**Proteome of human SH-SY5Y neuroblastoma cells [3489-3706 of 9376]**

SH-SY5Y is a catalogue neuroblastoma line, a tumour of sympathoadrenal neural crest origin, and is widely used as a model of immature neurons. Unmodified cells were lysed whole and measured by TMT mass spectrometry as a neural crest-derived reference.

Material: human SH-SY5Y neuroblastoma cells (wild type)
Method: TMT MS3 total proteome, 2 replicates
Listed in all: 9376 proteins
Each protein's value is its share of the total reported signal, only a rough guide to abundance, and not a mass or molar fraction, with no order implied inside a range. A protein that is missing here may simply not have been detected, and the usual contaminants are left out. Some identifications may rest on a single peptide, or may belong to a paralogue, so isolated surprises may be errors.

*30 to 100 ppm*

| gene | protein |
| --- | --- |
| ABHD14B | Putative protein-lysine deacylase ABHD14B |
| ACAD8 | Isobutyryl-CoA dehydrogenase, mitochondrial |
| ACBD6 | Acyl-CoA-binding domain-containing protein 6 |
| ACOT2 | Acyl-coenzyme A thioesterase 2, mitochondrial |
| ACOT9 | Acyl-coenzyme A thioesterase 9, mitochondrial |
| ACSF3 | Malonate--CoA ligase ACSF3, mitochondrial |
| ADPGK | ADP-dependent glucokinase |
| AFF4 | AF4/FMR2 family member 4 |
| AP1B1 | AP-1 complex subunit beta-1 |
| ARAP3 | Arf-GAP with Rho-GAP domain, ANK repeat and PH domain-containing protein 3 |
| ARL6IP4 | ADP-ribosylation factor-like protein 6-interacting protein 4 |
| ARMC8 | Armadillo repeat-containing protein 8 |
| ASDURF | ASNSD1 upstream open reading frame protein |
| ATG12 | Ubiquitin-like protein ATG12 |
| ATG7 | Ubiquitin-like modifier-activating enzyme ATG7 |
| ATP2B3 | Plasma membrane calcium-transporting ATPase 3 |
| ATP5MG | ATP synthase F(0) complex subunit g, mitochondrial |
| ATXN7L3 | Ataxin-7-like protein 3 |
| BAG1 | BAG family molecular chaperone regulator 1 |
| BAZ2A | Bromodomain adjacent to zinc finger domain protein 2A |
| BCR | Breakpoint cluster region protein |
| BICD1 | Protein bicaudal D homolog 1 |
| BPNT2 | Golgi-resident adenosine 3',5'-bisphosphate 3'-phosphatase |
| BUB1B | Mitotic checkpoint serine/threonine-protein kinase BUB1 beta |
| C8orf33 | UPF0488 protein C8orf33 |
| CASC3 | Protein CASC3 |
| CCDC22 | Coiled-coil domain-containing protein 22 |
| CCDC43 | Coiled-coil domain-containing protein 43 |
| CCNA2 | Cyclin-A2 |
| CDYL | Chromodomain Y-like protein |
| CELF1 | CUGBP Elav-like family member 1 |
| CENPH | Centromere protein H |
| CRABP1 | Cellular retinoic acid-binding protein 1 |
| CREB1 | Cyclic AMP-responsive element-binding protein 1 |
| CRELD1 | Protein disulfide isomerase CRELD1 |
| CTSA | Lysosomal protective protein |
| DAXX | Death domain-associated protein 6 |
| DGUOK | Deoxyguanosine kinase, mitochondrial |
| DHCR24 | Delta(24)-sterol reductase |
| DIAPH2 | Protein diaphanous homolog 2 |
| DLGAP5 | Disks large-associated protein 5 |
| DPP7 | Dipeptidyl peptidase 2 |
| DYNLT1 | Dynein light chain Tctex-type 1 |
| ECHDC1 | Ethylmalonyl-CoA decarboxylase |
| EFS | Embryonal Fyn-associated substrate |
| ERI3 | ERI1 exoribonuclease 3 |
| ESS2 | Splicing factor ESS-2 homolog |
| EXOC6B | Exocyst complex component 6B |
| EXOSC1 | Exosome complex component CSL4 |
| EXTL2 | Exostosin-like 2 |
| FAM120C | Constitutive coactivator of PPAR-gamma-like protein 2 |
| FAM162A | Protein FAM162A |
| FBXO22 | F-box only protein 22 |
| FUT11 | GDP-fucose protein O-fucosyltransferase 4 |
| GABARAP | Gamma-aminobutyric acid receptor-associated protein |
| GDAP2 | Ganglioside-induced differentiation-associated protein 2 |
| GJB6 | Gap junction beta-6 protein |
| GNG5 | Guanine nucleotide-binding protein G(I)/G(S)/G(O) subunit gamma-5 |
| GOLM2 | Protein GOLM2 |
| GPRASP2 | G-protein coupled receptor-associated sorting protein 2 |
| GPS2 | G protein pathway suppressor 2 |
| GPT2 | Alanine aminotransferase 2 |
| GPX1 | Glutathione peroxidase 1 |
| GSTT2B | Glutathione S-transferase theta-2B |
| GTPBP6 | Putative GTP-binding protein 6 |
| GUSB | Beta-glucuronidase |
| H3-3A | Histone H3.3 |
| H6PD | GDH/6PGL endoplasmic bifunctional protein |
| HAUS6 | HAUS augmin-like complex subunit 6 |
| HAX1 | HCLS1-associated protein X-1 |
| HDAC8 | Histone deacetylase 8 |
| HEXIM1 | Protein HEXIM1 |
| IGSF8 | Immunoglobulin superfamily member 8 |
| INPP5F | Phosphatidylinositide phosphatase SAC2 |
| INSR | Insulin receptor |
| ITSN2 | Intersectin-2 |
| JMJD1C | Probable JmjC domain-containing histone demethylation protein 2C |
| KDM3A | Lysine-specific demethylase 3A |
| KIF20A | Kinesin-like protein KIF20A |
| LAMP1 | Lysosome-associated membrane glycoprotein 1 |
| LAMTOR1 | Ragulator complex protein LAMTOR1 |
| LEMD2 | LEM domain-containing protein 2 |
| LMCD1 | LIM and cysteine-rich domains protein 1 |
| LSM14A | Protein LSM14 homolog A |
| LSM3 | U6 snRNA-associated Sm-like protein LSm3 |
| MAP2K1 | Dual specificity mitogen-activated protein kinase kinase 1 |
| MAP2K7 | Dual specificity mitogen-activated protein kinase kinase 7 |
| MAP4K5 | Mitogen-activated protein kinase kinase kinase kinase 5 |
| MAPK8 | Mitogen-activated protein kinase 8 |
| MAST4 | Microtubule-associated serine/threonine-protein kinase 4 |
| METTL16 | RNA N(6)-adenosine-methyltransferase METTL16 |
| METTL2B | tRNA N(3)-cytidine methyltransferase METTL2B |
| MEX3D | RNA-binding protein MEX3D |
| MIB1 | E3 ubiquitin-protein ligase MIB1 |
| MINPP1 | Multiple inositol polyphosphate phosphatase 1 |
| MOB1B | MOB kinase activator 1B |
| MRC2 | C-type mannose receptor 2 |
| MRPL33 | Large ribosomal subunit protein bL33m |
| MT-CO2 | Cytochrome c oxidase subunit 2 |
| MTG1 | Mitochondrial ribosome-associated GTPase 1 |
| MTMR1 | Phosphatidylinositol-3-phosphate phosphatase MTMR1 |
| MTPAP | Poly(A) RNA polymerase, mitochondrial |
| MVB12A | Multivesicular body subunit 12A |
| MVK | Mevalonate kinase |
| MYH11 | Myosin-11 |
| MYT1 | Myelin transcription factor 1 |
| NAA40 | N-alpha-acetyltransferase 40 |
| NCS1 | Neuronal calcium sensor 1 |
| NDUFS6 | NADH dehydrogenase [ubiquinone] iron-sulfur protein 6, mitochondrial |
| NDUFV3 | NADH dehydrogenase [ubiquinone] flavoprotein 3, mitochondrial |
| NF1 | Neurofibromin |
| NIBAN2 | Protein Niban 2 |
| NIT1 | Deaminated glutathione amidase |
| NOP16 | Nucleolar protein 16 |
| NT5DC1 | 5'-nucleotidase domain-containing protein 1 |
| NUP58 | Nucleoporin p58/p45 |
| OAS3 | 2'-5'-oligoadenylate synthase 3 |
| OGDHL | 2-oxoglutarate dehydrogenase-like, mitochondrial |
| OPTN | Optineurin |
| OSBPL2 | Oxysterol-binding protein-related protein 2 |
| OSBPL9 | Oxysterol-binding protein-related protein 9 |
| OSGEP | tRNA N6-adenosine threonylcarbamoyltransferase |
| OTUD6B | Deubiquitinase OTUD6B |
| PACSIN3 | Protein kinase C and casein kinase substrate in neurons protein 3 |
| PALD1 | Paladin |
| PAM | Peptidyl-glycine alpha-amidating monooxygenase |
| PANK1 | Pantothenate kinase 1 |
| PCBD2 | Pterin-4-alpha-carbinolamine dehydratase 2 |
| PDK1 | [Pyruvate dehydrogenase (acetyl-transferring)] kinase isozyme 1, mitochondrial |
| PDK3 | [Pyruvate dehydrogenase (acetyl-transferring)] kinase isozyme 3, mitochondrial |
| PHF8 | Histone lysine demethylase PHF8 |
| PLGRKT | Plasminogen receptor (KT) |
| PLPP6 | Polyisoprenoid diphosphate/phosphate phosphohydrolase PLPP6 |
| PNPO | Pyridoxine-5'-phosphate oxidase |
| POLR1C | DNA-directed RNA polymerases I and III subunit RPAC1 |
| POLR2I | DNA-directed RNA polymerase II subunit RPB9 |
| POLR3E | DNA-directed RNA polymerase III subunit RPC5 |
| PPFIA3 | Liprin-alpha-3 |
| PPFIBP1 | Liprin-beta-1 |
| PPL | Periplakin |
| PPP1CA | Serine/threonine-protein phosphatase PP1-alpha catalytic subunit |
| PRKCB | Protein kinase C beta type |
| PRTFDC1 | Phosphoribosyltransferase domain-containing protein 1 |
| PRUNE1 | Exopolyphosphatase PRUNE1 |
| PSMD9 | 26S proteasome non-ATPase regulatory subunit 9 |
| PTP4A1 | Protein tyrosine phosphatase type IVA 1 |
| PTPRA | Receptor-type tyrosine-protein phosphatase alpha |
| PXDN | Peroxidasin homolog |
| RAB4A | Ras-related protein Rab-4A |
| RALBP1 | RalA-binding protein 1 |
| RAP1GAP2 | Rap1 GTPase-activating protein 2 |
| RAPGEF6 | Rap guanine nucleotide exchange factor 6 |
| RBM45 | RNA-binding protein 45 |
| RBM5 | RNA-binding protein 5 |
| RECQL5 | ATP-dependent DNA helicase Q5 |
| RHOA | Transforming protein RhoA |
| RIOK1 | Serine/threonine-protein kinase RIO1 |
| RIPK1 | Receptor-interacting serine/threonine-protein kinase 1 |
| RNF114 | E3 ubiquitin-protein ligase RNF114 |
| RPP30 | Ribonuclease P protein subunit p30 |
| RPUSD2 | Pseudouridylate synthase RPUSD2 |
| SAMD1 | Sterile alpha motif domain-containing protein 1 |
| SCLY | Selenocysteine lyase |
| SCO1 | Protein SCO1 homolog, mitochondrial |
| SDHAF4 | Succinate dehydrogenase assembly factor 4, mitochondrial |
| SETD1A | Histone-lysine N-methyltransferase SETD1A |
| SEZ6L | Seizure 6-like protein |
| SHD | SH2 domain-containing adapter protein D |
| SIN3B | Paired amphipathic helix protein Sin3b |
| SLC12A2 | Solute carrier family 12 member 2 |
| SLC39A6 | Zinc transporter ZIP6 |
| SMAD9 | Mothers against decapentaplegic homolog 9 |
| SNRPD1 | Small nuclear ribonucleoprotein Sm D1 |
| SOD2 | Superoxide dismutase [Mn], mitochondrial |
| SORBS1 | Sorbin and SH3 domain-containing protein 1 |
| SORL1 | Sortilin-related receptor |
| SPRYD4 | SPRY domain-containing protein 4 |
| SPTBN4 | Spectrin beta chain, non-erythrocytic 4 |
| SRCIN1 | SRC kinase signaling inhibitor 1 |
| STEEP1 | STING ER exit protein |
| STIM1 | Stromal interaction molecule 1 |
| STK10 | Serine/threonine-protein kinase 10 |
| STK38 | Serine/threonine-protein kinase 38 |
| STX1A | Syntaxin-1A |
| STX5 | Syntaxin-5 |
| STX8 | Syntaxin-8 |
| SYN1 | Synapsin-1 |
| SZRD1 | SUZ RNA-binding domain-containing |
| TEAD1 | Transcriptional enhancer factor TEF-1 |
| TEX264 | Testis-expressed protein 264 |
| TMEM165 | Putative divalent cation/proton antiporter TMEM165 |
| TMEM230 | Transmembrane protein 230 |
| TMEM70 | Transmembrane protein 70, mitochondrial |
| TMF1 | TATA element modulatory factor |
| TOR1A | Torsin-1A |
| TP53RK | EKC/KEOPS complex subunit TP53RK |
| TRIM46 | Tripartite motif-containing protein 46 |
| TTC19 | Tetratricopeptide repeat protein 19, mitochondrial |
| TTC5 | Tetratricopeptide repeat protein 5 |
| TTC9C | Tetratricopeptide repeat protein 9C |
| TTF2 | Transcription termination factor 2 |
| TTYH3 | Protein tweety homolog 3 |
| UAP1 | UDP-N-acetylhexosamine pyrophosphorylase |
| UHRF2 | E3 ubiquitin-protein ligase UHRF2 |
| UQCRB | Cytochrome b-c1 complex subunit 7 |
| WDR4 | tRNA (guanine-N(7)-)-methyltransferase non-catalytic subunit WDR4 |
| WDR44 | WD repeat-containing protein 44 |
| WDR45 | WD repeat domain phosphoinositide-interacting protein 4 |
| WDR5 | WD repeat-containing protein 5 |
| WNK2 | Serine/threonine-protein kinase WNK2 |
| XYLB | Xylulose kinase |
| ZC3HAV1L | Zinc finger CCCH-type antiviral protein 1-like |
| ZFP91 | E3 ubiquitin-protein ligase ZFP91 |
| ZNF318 | Zinc finger protein 318 |
| ZNF629 | Zinc finger protein 629 |
| ZNF706 | Zinc finger protein 706 |
| ZNF800 | Zinc finger protein 800 |
| ZWILCH | Protein zwilch homolog |